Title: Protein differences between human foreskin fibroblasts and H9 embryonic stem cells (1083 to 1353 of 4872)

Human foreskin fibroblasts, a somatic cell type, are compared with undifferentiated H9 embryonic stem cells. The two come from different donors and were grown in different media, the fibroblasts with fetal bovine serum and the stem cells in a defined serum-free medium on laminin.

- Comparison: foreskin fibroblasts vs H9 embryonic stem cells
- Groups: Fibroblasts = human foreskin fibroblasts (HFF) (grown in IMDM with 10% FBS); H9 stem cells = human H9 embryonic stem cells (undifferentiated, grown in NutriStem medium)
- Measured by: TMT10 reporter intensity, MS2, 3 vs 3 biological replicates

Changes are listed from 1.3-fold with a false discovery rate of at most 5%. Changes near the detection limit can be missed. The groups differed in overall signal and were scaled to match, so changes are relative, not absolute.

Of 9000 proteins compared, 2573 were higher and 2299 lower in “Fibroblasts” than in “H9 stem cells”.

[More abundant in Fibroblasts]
gene	protein_name	factor	same_direction_in	q
PLA2G4A	Cytosolic phospholipase A2	2.7-fold	3/3	6e-05
TMCO3	Transmembrane and coiled-coil domain-containing protein 3	2.7-fold	3/3	4e-09
RBMS3	RNA-binding motif, single-stranded-interacting protein 3	2.7-fold	3/3	2e-05
SPATS2L	SPATS2-like protein	2.7-fold	3/3	1e-09
CHST3	Carbohydrate sulfotransferase 3	2.7-fold	3/3	2e-07
ERBIN	Erbin	2.7-fold	3/3	1e-09
CMPK1	UMP-CMP kinase	2.7-fold	3/3	3e-09
MPP1	55 kDa erythrocyte membrane protein	2.7-fold	3/3	5e-09
NF2	Merlin	2.7-fold	3/3	1e-09
ARHGAP24	Rho GTPase-activating protein 24	2.7-fold	3/3	1e-07
SLFN11	Schlafen family member 11	2.7-fold	3/3	8e-08
SLCO2A1	Solute carrier organic anion transporter family member 2A1	2.7-fold	3/3	3e-06
DPP7	Dipeptidyl peptidase 2	2.7-fold	3/3	2e-08
KIAA0513	Uncharacterized protein KIAA0513	2.7-fold	3/3	8e-05
LMF2	Lipase maturation factor 2	2.7-fold	3/3	1e-08
DCBLD1	Discoidin, CUB and LCCL domain-containing protein 1	2.7-fold	3/3	7e-06
IRAK4	Interleukin-1 receptor-associated kinase 4	2.7-fold	3/3	5e-08
SBDS	Ribosome maturation protein SBDS	2.7-fold	3/3	1e-09
SGTB	Small glutamine-rich tetratricopeptide repeat-containing protein beta	2.7-fold	3/3	1e-08
TMX3	Protein disulfide-isomerase TMX3	2.7-fold	3/3	1e-09
GAS6	Growth arrest-specific protein 6	2.7-fold	3/3	2e-08
MGARP	Protein MGARP	2.7-fold	3/3	3e-07
MVB12A	Multivesicular body subunit 12A	2.7-fold	3/3	5e-09
NEMP1	Nuclear envelope integral membrane protein 1	2.7-fold	3/3	9e-08
VAMP7	Vesicle-associated membrane protein 7	2.7-fold	3/3	3e-07
CRTC2	CREB-regulated transcription coactivator 2	2.7-fold	3/3	1e-05
CCDC93	Coiled-coil domain-containing protein 93	2.7-fold	3/3	1e-09
FAM120A	Constitutive coactivator of PPAR-gamma-like protein 1	2.6-fold	3/3	1e-09
SPRYD7	SPRY domain-containing protein 7	2.6-fold	3/3	5e-09
HOOK3	Protein Hook homolog 3	2.6-fold	3/3	1e-09
SCARF2	Scavenger receptor class F member 2	2.6-fold	3/3	3e-08
MMP14	Matrix metalloproteinase-14	2.6-fold	3/3	1e-09
DOCK5	Dedicator of cytokinesis protein 5	2.6-fold	3/3	1e-08
HYI	Putative hydroxypyruvate isomerase	2.6-fold	3/3	8e-07
PPP1R9B	Neurabin-2	2.6-fold	3/3	1e-09
EHD1	EH domain-containing protein 1	2.6-fold	3/3	1e-09
CLIP1	CAP-Gly domain-containing linker protein 1	2.6-fold	3/3	2e-09
FBLN5	Fibulin-5	2.6-fold	3/3	5e-07
C2CD2L	Phospholipid transfer protein C2CD2L	2.6-fold	3/3	0.04
PLOD1	Procollagen-lysine,2-oxoglutarate 5-dioxygenase 1	2.6-fold	3/3	2e-09
CTSL	Procathepsin L	2.6-fold	3/3	1e-08
CBX8	Chromobox protein homolog 8	2.6-fold	3/3	3e-08
COMMD8	COMM domain-containing protein 8	2.6-fold	3/3	8e-08
ACADVL	Very long-chain specific acyl-CoA dehydrogenase, mitochondrial	2.6-fold	3/3	2e-09
AKT1	RAC-alpha serine/threonine-protein kinase	2.6-fold	3/3	2e-09
ITGA4	Integrin alpha-4	2.6-fold	3/3	1e-08
FAM20B	Glycosaminoglycan xylosylkinase	2.6-fold	3/3	4e-08
BCAR3	Breast cancer anti-estrogen resistance protein 3	2.6-fold	3/3	1e-08
RRAS	Ras-related protein R-Ras	2.6-fold	3/3	2e-09
TSPAN3	Tetraspanin-3	2.6-fold	3/3	8e-08
HPCAL1/HPCA	Hippocalcin-like protein 1	2.6-fold	3/3	2e-08
SFXN4	Sideroflexin-4	2.6-fold	3/3	5e-07
SRR	Serine racemase	2.6-fold	3/3	2e-08
MAPRE3	Microtubule-associated protein RP/EB family member 3	2.6-fold	3/3	2e-09
MAP3K20	Mitogen-activated protein kinase kinase kinase 20	2.6-fold	3/3	2e-09
DUSP1	Dual specificity protein phosphatase 1	2.6-fold	3/3	3e-07
ADK	Adenosine kinase	2.6-fold	3/3	7e-09
ERO1A	ERO1-like protein alpha	2.6-fold	3/3	1e-09
OSBPL3	Oxysterol-binding protein-related protein 3	2.6-fold	3/3	8e-09
RNASEL	2-5A-dependent ribonuclease	2.6-fold	3/3	5e-07
SYNPO	Synaptopodin	2.6-fold	3/3	1e-07
PRKAA1	5'-AMP-activated protein kinase catalytic subunit alpha-1	2.6-fold	3/3	2e-09
PICALM	Phosphatidylinositol-binding clathrin assembly protein	2.6-fold	3/3	2e-09
DPP8	Dipeptidyl peptidase 8	2.6-fold	3/3	4e-08
CD55	Complement decay-accelerating factor	2.6-fold	3/3	3e-09
SCRN3	Secernin-3	2.6-fold	3/3	4e-08
RASA4/RASA4B	Ras GTPase-activating protein 4	2.6-fold	3/3	1e-06
ADGRE5	Adhesion G protein-coupled receptor E5	2.6-fold	3/3	2e-08
PTGR1	Prostaglandin reductase 1	2.6-fold	3/3	2e-09
ENPP2	Autotaxin	2.6-fold	3/3	1e-07
EPG5	Ectopic P granules protein 5 homolog	2.6-fold	3/3	1e-08
CAB39L	Calcium-binding protein 39-like	2.6-fold	3/3	3e-06
MAB21L1	Putative nucleotidyltransferase MAB21L1	2.5-fold	3/3	1e-06
PRRX2	Paired mesoderm homeobox protein 2	2.5-fold	3/3	1e-06
SCP2	Sterol carrier protein 2	2.5-fold	3/3	2e-09
SERINC1	Serine incorporator 1	2.5-fold	3/3	2e-07
GOPC	Golgi-associated PDZ and coiled-coil motif-containing protein	2.5-fold	3/3	2e-09
DENND3	DENN domain-containing protein 3	2.5-fold	3/3	2e-07
SDSL	Serine dehydratase-like	2.5-fold	3/3	8e-09
IDH3G	Isocitrate dehydrogenase [NAD] subunit gamma, mitochondrial	2.5-fold	3/3	2e-08
ZBTB7A	Zinc finger and BTB domain-containing protein 7A	2.5-fold	3/3	2e-09
VPS26C	Vacuolar protein sorting-associated protein 26C	2.5-fold	3/3	3e-07
RTL8A/RTL8C/RTL8B	Retrotransposon Gag-like protein 8A	2.5-fold	3/3	4e-09
LRRC8E	Volume-regulated anion channel subunit LRRC8E	2.5-fold	3/3	6e-06
WLS	Protein wntless homolog	2.5-fold	3/3	2e-07
EMILIN2	EMILIN-2	2.5-fold	3/3	1e-08
TMOD2	Tropomodulin-2	2.5-fold	3/3	3e-08
FADS3	Fatty acid desaturase 3	2.5-fold	3/3	1e-08
CLTB	Clathrin light chain B	2.5-fold	3/3	2e-09
GOLGA1	Golgin subfamily A member 1	2.5-fold	3/3	1e-07
ITGA5	Integrin alpha-5	2.5-fold	3/3	3e-09
WASHC3	WASH complex subunit 3	2.5-fold	3/3	1e-08
PRSS23	Serine protease 23	2.5-fold	3/3	4e-09
SLC39A13	Zinc transporter ZIP13	2.5-fold	3/3	0.003
PPFIBP1	Liprin-beta-1	2.5-fold	3/3	2e-09
CTIF	CBP80/20-dependent translation initiation factor	2.5-fold	3/3	2e-09
MFSD12	Major facilitator superfamily domain-containing protein 12	2.5-fold	3/3	5e-08
KCTD18	BTB/POZ domain-containing protein KCTD18	2.5-fold	3/3	1e-06
HCLS1	Hematopoietic lineage cell-specific protein	2.5-fold	3/3	8e-08
HTRA1	Serine protease HTRA1	2.5-fold	3/3	3e-09
SUN2	SUN domain-containing protein 2	2.5-fold	3/3	4e-09
LYSMD2	LysM and putative peptidoglycan-binding domain-containing protein 2	2.5-fold	3/3	2e-07
ERGIC1	Endoplasmic reticulum-Golgi intermediate compartment protein 1	2.5-fold	3/3	4e-09
BICD2	Protein bicaudal D homolog 2	2.5-fold	3/3	2e-09
AP1S1	AP-1 complex subunit sigma-1A	2.5-fold	3/3	2e-07
STIM1	Stromal interaction molecule 1	2.5-fold	3/3	5e-08
ILK	Scaffold protein ILK	2.5-fold	3/3	2e-09
SERINC3	Serine incorporator 3	2.5-fold	3/3	9e-09
MEAK7	MTOR-associated protein MEAK7	2.5-fold	3/3	2e-09
COL16A1	Collagen alpha-1(XVI) chain	2.5-fold	3/3	4e-08
COL4A6	Collagen alpha-6(IV) chain	2.5-fold	3/3	4e-08
FKBP14	Peptidyl-prolyl cis-trans isomerase FKBP14	2.5-fold	3/3	5e-08
ANXA11	Annexin A11	2.5-fold	3/3	2e-09
SNX14	Sorting nexin-14	2.5-fold	3/3	9e-05
MYL9	Myosin regulatory light polypeptide 9	2.5-fold	3/3	2e-09
ACTN1	Alpha-actinin-1	2.4-fold	3/3	2e-09
PSMB8	Proteasome subunit beta type-8	2.4-fold	3/3	9e-06
ALDH8A1	2-aminomuconic semialdehyde dehydrogenase	2.4-fold	3/3	1e-05
ZMAT3	Zinc finger matrin-type protein 3	2.4-fold	3/3	6e-07
WNT5B	Protein Wnt-5b	2.4-fold	3/3	1e-08
FKBP10	Peptidyl-prolyl cis-trans isomerase FKBP10	2.4-fold	3/3	2e-09
ARPC5	Actin-related protein 2/3 complex subunit 5	2.4-fold	3/3	1e-08
PAM	Peptidyl-glycine alpha-amidating monooxygenase	2.4-fold	3/3	2e-09
ARHGDIA	Rho GDP-dissociation inhibitor 1	2.4-fold	3/3	5e-09
SLC67A1	Solute carrier family 67 member A1	2.4-fold	3/3	3e-08
YIF1A	Protein YIF1A	2.4-fold	3/3	2e-08
GREM2	Gremlin-2	2.4-fold	3/3	0.003
NNT	NAD(P) transhydrogenase, mitochondrial	2.4-fold	3/3	2e-09
SLC25A20	Mitochondrial carnitine/acylcarnitine carrier protein	2.4-fold	3/3	2e-09
CCN2	CCN family member 2	2.4-fold	3/3	1e-08
STAMBPL1	AMSH-like protease	2.4-fold	3/3	0.0006
PABIR2	PABIR family member 2	2.4-fold	3/3	5e-06
HEXA	Beta-hexosaminidase subunit alpha	2.4-fold	3/3	2e-09
POGLUT3	Protein O-glucosyltransferase 3	2.4-fold	3/3	4e-09
TBC1D2B	TBC1 domain family member 2B	2.4-fold	3/3	2e-08
TRIOBP	TRIO and F-actin-binding protein	2.4-fold	3/3	2e-09

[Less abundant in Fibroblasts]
gene	name	factor	same_direction_in	q
H2AZ2/H2AZ1	Histone H2A.V	1.8-fold	3/3	3e-08
DLGAP5	Disks large-associated protein 5	1.8-fold	3/3	2e-08
CCNB2	G2/mitotic-specific cyclin-B2	1.8-fold	3/3	3e-07
SAP30BP	SAP30-binding protein	1.8-fold	3/3	3e-08
PROSER2	Proline and serine-rich protein 2	1.8-fold	3/3	1e-05
RRP1B	Ribosomal RNA processing protein 1 homolog B	1.8-fold	3/3	3e-08
RNMT	mRNA cap guanine-N(7) methyltransferase	1.8-fold	3/3	3e-08
PET100	Protein PET100 homolog, mitochondrial	1.8-fold	3/3	3e-06
YY1	Transcriptional repressor protein YY1	1.8-fold	3/3	3e-07
RNASEH2B	Ribonuclease H2 subunit B	1.8-fold	3/3	3e-08
RTN4R	Reticulon-4 receptor	1.8-fold	3/3	0.0008
SALL3	Sal-like protein 3	1.8-fold	3/3	1e-07
CCDC134	Coiled-coil domain-containing protein 134	1.8-fold	3/3	7e-07
LLGL2	LLGL scribble cell polarity complex component 2	1.8-fold	3/3	2e-08
SNCA	Alpha-synuclein	1.8-fold	3/3	7e-08
CTPS2	CTP synthase 2	1.8-fold	3/3	1e-07
FANCD2	Fanconi anemia group D2 protein	1.8-fold	3/3	3e-08
PLEKHA7	Pleckstrin homology domain-containing family A member 7	1.8-fold	3/3	3e-08
DSG2	Desmoglein-2	1.8-fold	3/3	3e-08
ID1	DNA-binding protein inhibitor ID-1	1.8-fold	3/3	6e-08
OCIAD2	OCIA domain-containing protein 2	1.8-fold	3/3	3e-06
PSRC1	Proline/serine-rich coiled-coil protein 1	1.8-fold	3/3	1e-07
PCGF2	Polycomb group RING finger protein 2	1.8-fold	3/3	2e-05
DZIP3	E3 ubiquitin-protein ligase DZIP3	1.8-fold	3/3	7e-08
ZSWIM7	Zinc finger SWIM domain-containing protein 7	1.8-fold	3/3	6e-05
CKS1B	Cyclin-dependent kinases regulatory subunit 1	1.8-fold	3/3	7e-07
MAD2L1BP	MAD2L1-binding protein	1.8-fold	3/3	3e-07
A0A1W2PRW1		1.8-fold	3/3	5e-05
PRR14L	Protein PRR14L	1.8-fold	3/3	3e-08
WNK2	Serine/threonine-protein kinase WNK2	1.8-fold	3/3	2e-08
PMS1	PMS1 protein homolog 1	1.8-fold	3/3	3e-08
VGF	Neurosecretory protein VGF	1.8-fold	3/3	5e-07
SMARCD1	SWI/SNF-related matrix-associated actin-dependent regulator of chromatin subfamily D member 1	1.8-fold	3/3	3e-08
FKBP5	Peptidyl-prolyl cis-trans isomerase FKBP5	1.8-fold	3/3	3e-08
NCAPG2	Condensin-2 complex subunit G2	1.8-fold	3/3	3e-08
COX17	Cytochrome c oxidase copper chaperone	1.8-fold	3/3	3e-07
ECT2	Protein ECT2	1.8-fold	3/3	3e-08
PTMA	Prothymosin alpha	1.8-fold	3/3	2e-07
ZNHIT3	Zinc finger HIT domain-containing protein 3	1.8-fold	3/3	1e-05
ZNF775	Zinc finger protein 775	1.8-fold	3/3	8e-07
LAD1	Ladinin-1	1.8-fold	3/3	6e-08
H1-4	Histone H1.4	1.8-fold	3/3	5e-06
ADAT1	tRNA-specific adenosine deaminase 1	1.8-fold	3/3	2e-06
POLR3D	DNA-directed RNA polymerase III subunit RPC4	1.8-fold	3/3	4e-08
DAAM1	Disheveled-associated activator of morphogenesis 1	1.8-fold	3/3	3e-07
MANEA	Glycoprotein endo-alpha-1,2-mannosidase	1.8-fold	3/3	9e-06
ASRGL1	Isoaspartyl peptidase/L-asparaginase	1.8-fold	3/3	3e-08
TRDMT1	tRNA (cytosine(38)-C(5))-methyltransferase	1.8-fold	3/3	9e-06
LIG3	DNA ligase 3	1.8-fold	3/3	6e-08
KIF2C	Kinesin-like protein KIF2C	1.8-fold	3/3	3e-08
ARRB2	Beta-arrestin-2	1.8-fold	3/3	3e-08
KIF21A	Kinesin-like protein KIF21A	1.8-fold	3/3	3e-08
PXMP4	Peroxisomal membrane protein 4	1.8-fold	3/3	2e-05
TBPL1	TATA box-binding protein-like 1	1.8-fold	3/3	4e-08
MAPKAPK5	MAP kinase-activated protein kinase 5	1.8-fold	3/3	4e-06
CDK9	Cyclin-dependent kinase 9	1.8-fold	3/3	3e-08
SOX11	Transcription factor SOX-11	1.8-fold	3/3	1e-06
SMARCE1	SWI/SNF-related matrix-associated actin-dependent regulator of chromatin subfamily E member 1	1.8-fold	3/3	7e-08
LRWD1	Leucine-rich repeat and WD repeat-containing protein 1	1.8-fold	3/3	3e-06
ZFAND5	AN1-type zinc finger protein 5	1.8-fold	3/3	3e-08
POLD1	DNA polymerase delta catalytic subunit	1.8-fold	3/3	3e-08
TMEM127	Transmembrane protein 127	1.8-fold	3/3	9e-05
H0YC42	Tumor protein D52	1.8-fold	3/3	6e-08
NLN	Neurolysin, mitochondrial	1.8-fold	3/3	3e-08
CCND2	G1/S-specific cyclin-D2	1.8-fold	3/3	0.001
STK33	Serine/threonine-protein kinase 33	1.8-fold	3/3	3e-08
MYSM1	Deubiquitinase MYSM1	1.8-fold	3/3	3e-07
ZNF813	Zinc finger protein 813	1.8-fold	3/3	6e-07
PRORP	Mitochondrial ribonuclease P catalytic subunit	1.8-fold	3/3	3e-08
MRPS2	Small ribosomal subunit protein uS2m	1.8-fold	3/3	3e-07
RAB6B	Ras-related protein Rab-6B	1.8-fold	3/3	6e-07
TDP2	Tyrosyl-DNA phosphodiesterase 2	1.8-fold	3/3	1e-07
AAAS	Aladin	1.8-fold	3/3	7e-08
SORBS2	Sorbin and SH3 domain-containing protein 2	1.8-fold	3/3	3e-08
DNAJB6	DnaJ homolog subfamily B member 6	1.8-fold	3/3	3e-08
POLA2	DNA polymerase alpha subunit B	1.8-fold	3/3	4e-08
ARAP3	Arf-GAP with Rho-GAP domain, ANK repeat and PH domain-containing protein 3	1.8-fold	3/3	4e-08
FZD8	Frizzled-8	1.8-fold	3/3	0.0007
H4C1	Histone H4	1.8-fold	3/3	1e-07
VAV3	Guanine nucleotide exchange factor VAV3	1.8-fold	3/3	2e-07
SFXN2	Sideroflexin-2	1.8-fold	3/3	3e-06
SECISBP2	Selenocysteine insertion sequence-binding protein 2	1.8-fold	3/3	9e-08
GMDS	GDP-mannose 4,6 dehydratase	1.8-fold	3/3	6e-08
NFXL1	NF-X1-type zinc finger protein NFXL1	1.8-fold	3/3	5e-08
NIPSNAP1	Protein NipSnap homolog 1	1.8-fold	3/3	3e-08
FKBP4	Peptidyl-prolyl cis-trans isomerase FKBP4	1.8-fold	3/3	4e-08
MON1A	Vacuolar fusion protein MON1 homolog A	1.8-fold	3/3	0.0008
H1-5	Histone H1.5	1.8-fold	3/3	3e-07
GTF2E1	General transcription factor IIE subunit 1	1.8-fold	3/3	5e-07
ZNF280C	Zinc finger protein 280C	1.8-fold	3/3	5e-08
CTU1	Cytoplasmic tRNA 2-thiolation protein 1	1.8-fold	3/3	3e-05
RNASEH2A	Ribonuclease H2 subunit A	1.8-fold	3/3	3e-08
NAPB	Beta-soluble NSF attachment protein	1.8-fold	3/3	7e-06
PRPF38A	Pre-mRNA-splicing factor 38A	1.8-fold	3/3	4e-08
GPC3	Glypican-3	1.8-fold	3/3	1e-05
CADM4	Cell adhesion molecule 4	1.8-fold	3/3	9e-07
SHISA2	Protein shisa-2 homolog	1.8-fold	3/3	0.0001
RFC5	Replication factor C subunit 5	1.8-fold	3/3	3e-08
CMSS1	Protein CMSS1	1.8-fold	3/3	2e-07
LAMA5	Laminin subunit alpha-5	1.8-fold	3/3	2e-07
CEBPG	CCAAT/enhancer-binding protein gamma	1.8-fold	3/3	5e-05
SLC26A6	Solute carrier family 26 member 6	1.8-fold	3/3	9e-07
IVNS1ABP	Influenza virus NS1A-binding protein	1.8-fold	3/3	3e-06
CCNA2	Cyclin-A2	1.8-fold	3/3	2e-07
ZNF638	Zinc finger protein 638	1.8-fold	3/3	4e-08
SDR39U1	Epimerase family protein SDR39U1	1.8-fold	3/3	6e-07
MRM3	rRNA methyltransferase 3, mitochondrial	1.8-fold	3/3	2e-07
MSMO1	Methylsterol monooxygenase 1	1.8-fold	3/3	3e-06
POLG2	DNA polymerase subunit gamma-2	1.8-fold	3/3	3e-07
SCO1	Protein SCO1 homolog, mitochondrial	1.8-fold	3/3	1e-07
DDX55	ATP-dependent RNA helicase DDX55	1.8-fold	3/3	4e-08
FAR2	Fatty acyl-CoA reductase 2	1.8-fold	3/3	1e-05
DDX11L8	Putative ATP-dependent DNA helicase DDX11-like protein 8	1.8-fold	3/3	6e-06
BRMS1	Breast cancer metastasis-suppressor 1	1.8-fold	3/3	5e-06
CTCF	Transcriptional repressor CTCF	1.8-fold	3/3	4e-08
CBX1	Chromobox protein homolog 1	1.8-fold	3/3	3e-07
AURKB	Aurora kinase B	1.8-fold	3/3	8e-08
MCTS2	Malignant T-cell-amplified sequence 2	1.8-fold	3/3	0.0002
APOE	Apolipoprotein E	1.8-fold	3/3	4e-08
PPM1B	Protein phosphatase 1B	1.8-fold	3/3	4e-08
ZNF66	Zinc finger protein 66	1.8-fold	3/3	3e-05
COA7	Cytochrome c oxidase assembly factor 7	1.8-fold	3/3	1e-07
SMC3	Structural maintenance of chromosomes protein 3	1.8-fold	3/3	4e-08
UBE2G1	Ubiquitin-conjugating enzyme E2 G1	1.8-fold	3/3	5e-08
DPF2	Zinc finger protein ubi-d4	1.8-fold	3/3	5e-08
TMEM132A	Transmembrane protein 132A	1.8-fold	3/3	3e-07
MERTK	Tyrosine-protein kinase Mer	1.8-fold	3/3	5e-05
XPO5	Exportin-5	1.8-fold	3/3	4e-08
EZH2	Histone-lysine N-methyltransferase EZH2	1.8-fold	3/3	5e-08
SRRM1	Serine/arginine repetitive matrix protein 1	1.8-fold	3/3	4e-08
WDR18	WD repeat-containing protein 18	1.8-fold	3/3	4e-08
DCLK1	Serine/threonine-protein kinase DCLK1	1.8-fold	3/3	2e-07
PUS7	Pseudouridylate synthase 7 homolog	1.8-fold	3/3	4e-08
SDHAF3	Succinate dehydrogenase assembly factor 3, mitochondrial	1.8-fold	3/3	4e-06
SMARCA1	SWI/SNF-related matrix-associated actin-dependent regulator of chromatin subfamily A member 1	1.7-fold	3/3	6e-08